# Protein S100-G (S100G) in Bos taurus

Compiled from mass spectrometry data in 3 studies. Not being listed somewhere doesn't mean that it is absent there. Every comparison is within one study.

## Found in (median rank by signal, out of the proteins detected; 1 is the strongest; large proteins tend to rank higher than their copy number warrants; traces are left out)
  foodcrust; #94 of 230 (1 study)
  embryo; #1100 of 1700 (1 study)

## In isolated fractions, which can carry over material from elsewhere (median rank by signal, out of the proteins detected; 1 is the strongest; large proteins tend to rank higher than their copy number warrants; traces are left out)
  uterine fluid, extracellular vesicles; #230 of 2100 (1 study)